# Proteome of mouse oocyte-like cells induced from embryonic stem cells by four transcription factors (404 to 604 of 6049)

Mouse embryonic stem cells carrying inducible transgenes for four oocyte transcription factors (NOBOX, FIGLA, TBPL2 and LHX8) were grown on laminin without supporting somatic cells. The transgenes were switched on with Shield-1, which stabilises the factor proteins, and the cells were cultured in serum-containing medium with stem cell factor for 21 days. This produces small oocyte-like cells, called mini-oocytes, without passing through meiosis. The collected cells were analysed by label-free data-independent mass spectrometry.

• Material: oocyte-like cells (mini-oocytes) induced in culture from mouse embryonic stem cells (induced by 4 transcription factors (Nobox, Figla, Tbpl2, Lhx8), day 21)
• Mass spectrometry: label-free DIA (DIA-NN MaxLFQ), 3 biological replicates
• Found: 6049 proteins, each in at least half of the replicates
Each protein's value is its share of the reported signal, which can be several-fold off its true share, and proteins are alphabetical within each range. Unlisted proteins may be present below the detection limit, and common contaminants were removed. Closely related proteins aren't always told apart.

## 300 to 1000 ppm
{"Gene name": "Acly", "Description": "ATP-citrate synthase"}
{"Gene name": "Acp1", "Description": "Low molecular weight phosphotyrosine protein phosphatase"}
{"Gene name": "Aimp1", "Description": "Aminoacyl tRNA synthase complex-interacting multifunctional protein 1"}
{"Gene name": "Aldoart1", "Description": "Fructose-bisphosphate aldolase"}
{"Gene name": "Anxa7", "Description": "Annexin A7"}
{"Gene name": "Arl2", "Description": "ADP-ribosylation factor-like protein 2"}
{"Gene name": "Arl8b", "Description": "ADP-ribosylation factor-like protein 8B"}
{"Gene name": "Armc1", "Description": "Armadillo repeat-containing protein 1"}
{"Gene name": "Arpc5l", "Description": "Actin-related protein 2/3 complex subunit 5-like protein"}
{"Gene name": "Atp2a2", "Description": "Sarcoplasmic/endoplasmic reticulum calcium ATPase 2"}
{"Gene name": "Atp5f1c", "Description": "ATP synthase F(1) complex subunit gamma, mitochondrial"}
{"Gene name": "Atp6v1b2", "Description": "V-type proton ATPase subunit B, brain isoform"}
{"Gene name": "Atp6v1c1", "Description": "V-type proton ATPase subunit C 1"}
{"Gene name": "Calu", "Description": "Calumenin"}
{"Gene name": "Capn1", "Description": "Calpain-1 catalytic subunit"}
{"Gene name": "Cars1", "Description": "Cysteine--tRNA ligase, cytoplasmic"}
{"Gene name": "Cct5", "Description": "T-complex protein 1 subunit epsilon"}
{"Gene name": "Cd9", "Description": "CD9 antigen"}
{"Gene name": "Coasy", "Description": "Bifunctional coenzyme A synthase"}
{"Gene name": "Cope", "Description": "Coatomer subunit epsilon"}
{"Gene name": "Copg1", "Description": "Coatomer subunit gamma-1"}
{"Gene name": "Cox4i1", "Description": "Cytochrome c oxidase subunit 4 isoform 1, mitochondrial"}
{"Gene name": "Creld2", "Description": "Protein disulfide isomerase Creld2"}
{"Gene name": "Crk", "Description": "Adapter molecule crk"}
{"Gene name": "Cstf2", "Description": "Cleavage stimulation factor subunit 2"}
{"Gene name": "Ctnnb1", "Description": "Catenin beta-1"}
{"Gene name": "Ctps2", "Description": "CTP synthase 2"}
{"Gene name": "Cul1", "Description": "Cullin-1"}
{"Gene name": "Cul3", "Description": "Cullin-3"}
{"Gene name": "Cycs", "Description": "Cytochrome c, somatic"}
{"Gene name": "Daglb", "Description": "Diacylglycerol lipase-beta"}
{"Gene name": "Dars1", "Description": "Aspartate--tRNA ligase, cytoplasmic"}
{"Gene name": "Dcakd", "Description": "Dephospho-CoA kinase domain-containing protein"}
{"Gene name": "Dcun1d1", "Description": "DCN1-like protein 1"}
{"Gene name": "Ddb1", "Description": "DNA damage-binding protein 1"}
{"Gene name": "Dnaja1", "Description": "DnaJ homolog subfamily A member 1"}
{"Gene name": "Echs1", "Description": "Enoyl-CoA hydratase, mitochondrial"}
{"Gene name": "Ecpas", "Description": "Proteasome adapter and scaffold protein ECM29"}
{"Gene name": "Eea1", "Description": "Early endosome antigen 1"}
{"Gene name": "Eef1g", "Description": "Elongation factor 1-gamma"}
{"Gene name": "Eif4e1b", "Description": "Eukaryotic translation initiation factor 4E type 1B"}
{"Gene name": "Eif4h", "Description": "Eukaryotic translation initiation factor 4H"}
{"Gene name": "Esd", "Description": "S-formylglutathione hydrolase"}
{"Gene name": "Esrp1", "Description": "Epithelial splicing regulatory protein 1"}
{"Gene name": "Ftdc1", "Description": "Ferritin"}
{"Gene name": "Fxr1", "Description": "RNA-binding protein FXR1"}
{"Gene name": "Gmps", "Description": "GMP synthase [glutamine-hydrolyzing]"}
{"Gene name": "Gnb4", "Description": "Guanine nucleotide-binding protein subunit beta-4"}
{"Gene name": "Gnpda2", "Description": "Glucosamine-6-phosphate deaminase 2"}
{"Gene name": "Gpi", "Description": "Glucose-6-phosphate isomerase"}
{"Gene name": "Grpel1", "Description": "GrpE protein homolog 1, mitochondrial"}
{"Gene name": "Hibadh", "Description": "3-hydroxyisobutyrate dehydrogenase, mitochondrial"}
{"Gene name": "Hmox2", "Description": "Heme oxygenase 2"}
{"Gene name": "Hnrnpr", "Description": "Heterogeneous nuclear ribonucleoprotein Q"}
{"Gene name": "Hspa2", "Description": "Heat shock-related 70 kDa protein 2"}
{"Gene name": "Ide", "Description": "Insulin-degrading enzyme"}
{"Gene name": "Idh3a", "Description": "Isocitrate dehydrogenase [NAD] subunit alpha, mitochondrial"}
{"Gene name": "Idh3g", "Description": "Isocitrate dehydrogenase [NAD] subunit gamma 1, mitochondrial"}
{"Gene name": "Il1rap", "Description": "Interleukin-1 receptor accessory protein"}
{"Gene name": "Ilf3", "Description": "Interleukin enhancer-binding factor 3"}
{"Gene name": "Impdh2", "Description": "Inosine-5'-monophosphate dehydrogenase 2"}
{"Gene name": "Jup", "Description": "Junction plakoglobin"}
{"Gene name": "Kdm1b", "Description": "Lysine-specific histone demethylase 1B"}
{"Gene name": "Ldhc", "Description": "L-lactate dehydrogenase C chain"}
{"Gene name": "Letm1", "Description": "Mitochondrial proton/calcium exchanger protein"}
{"Gene name": "Lhpp", "Description": "Phospholysine phosphohistidine inorganic pyrophosphate phosphatase"}
{"Gene name": "Lman1", "Description": "Protein ERGIC-53"}
{"Gene name": "Lmnb2", "Description": "Lamin-B2"}
{"Gene name": "Lrpap1", "Description": "Alpha-2-macroglobulin receptor-associated protein"}
{"Gene name": "Lrpprc", "Description": "Leucine-rich PPR motif-containing protein, mitochondrial"}
{"Gene name": "Lsm14b", "Description": "Protein LSM14 homolog B"}
{"Gene name": "Map4", "Description": "Microtubule-associated protein 4"}
{"Gene name": "Mapre1", "Description": "Microtubule-associated protein RP/EB family member 1"}
{"Gene name": "Mapre2", "Description": "Microtubule-associated protein RP/EB family member 2"}
{"Gene name": "Mat2a", "Description": "S-adenosylmethionine synthase isoform type-2"}
{"Gene name": "Matr3", "Description": "Matrin-3"}
{"Gene name": "Miox", "Description": "Inositol oxygenase"}
{"Gene name": "Mthfd1l", "Description": "Monofunctional C1-tetrahydrofolate synthase, mitochondrial"}
{"Gene name": "Nadk2", "Description": "NAD kinase 2, mitochondrial"}
{"Gene name": "Ndufab1", "Description": "Acyl carrier protein, mitochondrial"}
{"Gene name": "Ndufs3", "Description": "NADH dehydrogenase [ubiquinone] iron-sulfur protein 3, mitochondrial"}
{"Gene name": "Ndufs7", "Description": "NADH dehydrogenase [ubiquinone] iron-sulfur protein 7, mitochondrial"}
{"Gene name": "Ngly1", "Description": "Peptide-N(4)-(N-acetyl-beta-glucosaminyl)asparagine amidase"}
{"Gene name": "Nme1", "Description": "Nucleoside diphosphate kinase A"}
{"Gene name": "Nt5c2", "Description": "Cytosolic purine 5'-nucleotidase"}
{"Gene name": "Otub1", "Description": "Ubiquitin thioesterase OTUB1"}
{"Gene name": "Pacsin2", "Description": "Protein kinase C and casein kinase substrate in neurons protein 2"}
{"Gene name": "Pafah1b2", "Description": "Platelet-activating factor acetylhydrolase IB subunit alpha2"}
{"Gene name": "Pak1", "Description": "non-specific serine/threonine protein kinase"}
{"Gene name": "Pccb", "Description": "Propionyl-CoA carboxylase beta chain, mitochondrial"}
{"Gene name": "Pdzk1", "Description": "Na(+)/H(+) exchange regulatory cofactor NHE-RF3"}
{"Gene name": "Pex11b", "Description": "Peroxisomal membrane protein 11B"}
{"Gene name": "Pgm1", "Description": "Phosphoglucomutase 1"}
{"Gene name": "Pigk", "Description": "GPI-anchor transamidase"}
{"Gene name": "Pitrm1", "Description": "Presequence protease, mitochondrial"}
{"Gene name": "Ppa2", "Description": "Inorganic pyrophosphatase 2, mitochondrial"}
{"Gene name": "Ppp5c", "Description": "Serine/threonine-protein phosphatase 5"}
{"Gene name": "Psma2", "Description": "Proteasome subunit alpha type-2"}
{"Gene name": "Psma5", "Description": "Proteasome subunit alpha type-5"}
{"Gene name": "Psmc4", "Description": "26S proteasome regulatory subunit 6B"}
{"Gene name": "Psmd3", "Description": "26S proteasome non-ATPase regulatory subunit 3"}
{"Gene name": "Psmd8", "Description": "26S proteasome non-ATPase regulatory subunit 8"}
{"Gene name": "Ptpa", "Description": "Serine/threonine-protein phosphatase 2A activator"}
{"Gene name": "Pygb", "Description": "Glycogen phosphorylase, brain form"}
{"Gene name": "Rcc2", "Description": "Protein RCC2"}
{"Gene name": "Rhoa", "Description": "Transforming protein RhoA"}
{"Gene name": "Rpl13", "Description": "Large ribosomal subunit protein eL13"}
{"Gene name": "Rpl27a", "Description": "Large ribosomal subunit protein uL15"}
{"Gene name": "Rpl4", "Description": "Large ribosomal subunit protein uL4"}
{"Gene name": "Rps14", "Description": "Small ribosomal subunit protein uS11"}
{"Gene name": "Rps19", "Description": "Small ribosomal subunit protein eS19"}
{"Gene name": "Sar1b", "Description": "Small COPII coat GTPase SAR1B"}
{"Gene name": "Sars1", "Description": "Serine--tRNA ligase, cytoplasmic"}
{"Gene name": "Sec61b", "Description": "Protein transport protein Sec61 subunit beta"}
{"Gene name": "Sil1", "Description": "Nucleotide exchange factor SIL1"}
{"Gene name": "Slc25a31", "Description": "ADP/ATP translocase 4"}
{"Gene name": "Slc27a1", "Description": "Long-chain fatty acid transport protein 1"}
{"Gene name": "Snd1", "Description": "Staphylococcal nuclease domain-containing protein 1"}
{"Gene name": "Snx6", "Description": "Sorting nexin-6"}
{"Gene name": "Srp68", "Description": "Signal recognition particle subunit SRP68"}
{"Gene name": "Syap1", "Description": "Synapse-associated protein 1"}
{"Gene name": "Sypl1", "Description": "Synaptophysin-like protein 1"}
{"Gene name": "Tbcb", "Description": "Tubulin-folding cofactor B"}
{"Gene name": "Thop1", "Description": "Thimet oligopeptidase"}
{"Gene name": "Timm50", "Description": "Mitochondrial import inner membrane translocase subunit TIM50"}
{"Gene name": "Txn", "Description": "Thioredoxin"}
{"Gene name": "Uba6", "Description": "Ubiquitin-like modifier-activating enzyme 6"}
{"Gene name": "Ube2m", "Description": "NEDD8-conjugating enzyme Ubc12"}
{"Gene name": "Usp14", "Description": "Ubiquitin carboxyl-terminal hydrolase 14"}
{"Gene name": "Wdr11", "Description": "WD repeat-containing protein 11"}
{"Gene name": "Xpo1", "Description": "Exportin-1"}
{"Gene name": "Yars1", "Description": "Tyrosine--tRNA ligase, cytoplasmic"}
{"Gene name": "Zbed3", "Description": "Zinc finger BED domain-containing protein 3"}

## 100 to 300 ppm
{"Gene": "Aass", "Name": "Alpha-aminoadipic semialdehyde synthase, mitochondrial"}
{"Gene": "Abracl", "Name": "Costars family protein ABRACL"}
{"Gene": "Acad9", "Name": "Complex I assembly factor ACAD9, mitochondrial"}
{"Gene": "Acadm", "Name": "Medium-chain specific acyl-CoA dehydrogenase, mitochondrial"}
{"Gene": "Acads", "Name": "Short-chain specific acyl-CoA dehydrogenase, mitochondrial"}
{"Gene": "Acsl4", "Name": "Long-chain-fatty-acid--CoA ligase 4"}
{"Gene": "Aip", "Name": "AH receptor-interacting protein"}
{"Gene": "Aspscr1", "Name": "Tether containing UBX domain for GLUT4"}
{"Gene": "Atic", "Name": "Bifunctional purine biosynthesis protein ATIC"}
{"Gene": "Ckap5", "Name": "Cytoskeleton-associated protein 5"}
{"Gene": "Clybl", "Name": "Citramalyl-CoA lyase, mitochondrial"}
{"Gene": "Cmpk1", "Name": "UMP-CMP kinase"}
{"Gene": "Cnn3", "Name": "Calponin-3"}
{"Gene": "Cnot1", "Name": "CCR4-NOT transcription complex subunit 1"}
{"Gene": "Cnot3", "Name": "CCR4-NOT transcription complex subunit 3"}
{"Gene": "Cpeb1", "Name": "Cytoplasmic polyadenylation element-binding protein 1"}
{"Gene": "Cpne3", "Name": "Copine-3"}
{"Gene": "Cttn", "Name": "Src substrate cortactin"}
{"Gene": "Dctn2", "Name": "Dynactin subunit 2"}
{"Gene": "Ddx42", "Name": "ATP-dependent RNA helicase DDX42"}
{"Gene": "Eftud2", "Name": "116 kDa U5 small nuclear ribonucleoprotein component"}
{"Gene": "Eif1ax", "Name": "Eukaryotic translation initiation factor 1A, X-chromosomal"}
{"Gene": "Eif2s3x", "Name": "Eukaryotic translation initiation factor 2 subunit 3, X-linked"}
{"Gene": "Eif3a", "Name": "Eukaryotic translation initiation factor 3 subunit A"}
{"Gene": "Eif3h", "Name": "Eukaryotic translation initiation factor 3 subunit H"}
{"Gene": "Elmod2", "Name": "ELMO domain-containing protein 2"}
{"Gene": "Ermp1", "Name": "Endoplasmic reticulum metallopeptidase 1"}
{"Gene": "Gcn1", "Name": "Stalled ribosome sensor GCN1"}
{"Gene": "Glmn", "Name": "Glomulin"}
{"Gene": "Gsr", "Name": "Glutathione reductase, mitochondrial"}
{"Gene": "Hsd17b8", "Name": "(3R)-3-hydroxyacyl-CoA dehydrogenase"}
{"Gene": "Hsdl2", "Name": "Hydroxysteroid dehydrogenase-like protein 2"}
{"Gene": "Iars2", "Name": "Isoleucine--tRNA ligase, mitochondrial"}
{"Gene": "Igbp1", "Name": "Immunoglobulin-binding protein 1"}
{"Gene": "Lcmt1", "Name": "Leucine carboxyl methyltransferase 1"}
{"Gene": "Mthfd1", "Name": "C-1-tetrahydrofolate synthase, cytoplasmic"}
{"Gene": "Ndufs2", "Name": "NADH dehydrogenase [ubiquinone] iron-sulfur protein 2, mitochondrial"}
{"Gene": "Npepps", "Name": "Puromycin-sensitive aminopeptidase"}
{"Gene": "Nsun2", "Name": "RNA cytosine C(5)-methyltransferase NSUN2"}
{"Gene": "Pafah1b3", "Name": "Platelet-activating factor acetylhydrolase IB subunit alpha1"}
{"Gene": "Parp4", "Name": "Protein mono-ADP-ribosyltransferase PARP4"}
{"Gene": "Pdk3", "Name": "[Pyruvate dehydrogenase (acetyl-transferring)] kinase isozyme 3, mitochondrial"}
{"Gene": "Pgls", "Name": "6-phosphogluconolactonase"}
{"Gene": "Pigu", "Name": "GPI-anchor transamidase component PIGU"}
{"Gene": "Ppp1r7", "Name": "Protein phosphatase 1 regulatory subunit 7"}
{"Gene": "Prmt1", "Name": "type I protein arginine methyltransferase"}
{"Gene": "Psip1", "Name": "PC4 and SFRS1-interacting protein"}
{"Gene": "Psmd12", "Name": "26S proteasome non-ATPase regulatory subunit 12"}
{"Gene": "Ptpn6", "Name": "Tyrosine-protein phosphatase non-receptor type 6"}
{"Gene": "Rap1gds1", "Name": "Rap1 GTPase-GDP dissociation stimulator 1"}
{"Gene": "Reep5", "Name": "Receptor expression-enhancing protein"}
{"Gene": "Rpa1", "Name": "Replication protein A 70 kDa DNA-binding subunit"}
{"Gene": "Rpl3", "Name": "Large ribosomal subunit protein uL3"}
{"Gene": "Rps15", "Name": "Small ribosomal subunit protein uS19"}
{"Gene": "Rps20", "Name": "Small ribosomal subunit protein uS10"}
{"Gene": "Sart3", "Name": "Spliceosome associated factor 3, U4/U6 recycling protein"}
{"Gene": "Sf3b3", "Name": "Splicing factor 3B subunit 3"}
{"Gene": "Ssb", "Name": "Lupus La protein homolog"}
{"Gene": "Strap", "Name": "Serine-threonine kinase receptor-associated protein"}
{"Gene": "Strn", "Name": "Striatin"}
{"Gene": "Syncrip", "Name": "Heterogeneous nuclear ribonucleoprotein Q"}
{"Gene": "Tm9sf2", "Name": "Transmembrane 9 superfamily member 2"}
{"Gene": "Tmed2", "Name": "Transmembrane emp24 domain-containing protein 2"}
{"Gene": "Tmem126a", "Name": "Transmembrane protein 126A"}
{"Gene": "Txnrd1", "Name": "Thioredoxin reductase 1, cytoplasmic"}
{"Gene": "Vapa", "Name": "Vesicle-associated membrane protein-associated protein A"}
{"Gene": "Vapb", "Name": "Vesicle-associated membrane protein-associated protein B"}
{"Gene": "Xrcc5", "Name": "X-ray repair cross-complementing protein 5"}